# CCDC134 – Uncharacterized protein, Gallus gallus

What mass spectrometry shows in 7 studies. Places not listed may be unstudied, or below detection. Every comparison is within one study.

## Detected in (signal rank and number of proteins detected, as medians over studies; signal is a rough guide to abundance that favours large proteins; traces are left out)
chondrogenic micromass culture; rank 1500 of 5900 (1 study)
DT40 cells; rank 1800 of 5100 (2 studies, 1100 to 2400)
liver; rank 3200 of 5300 (1 study)
midbrain; rank 3400 of 5800 (1 study)
brain; rank 3900 of 6300 (1 study)

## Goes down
day 15 vs day 1 of chondrogenic culture [chondrogenic micromass cultures from chicken embryonic limb bud chondroprogenitor cells]: 3.2-fold (n=3)
day 6 vs day 1 of chondrogenic culture [chondrogenic micromass cultures from chicken embryonic limb bud chondroprogenitor cells]: 5.8-fold (n=3)

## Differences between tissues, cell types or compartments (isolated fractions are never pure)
migrasomes (collagen) vs cell body [Gallus gallus embryo cells]: 2.6-fold higher (n=3)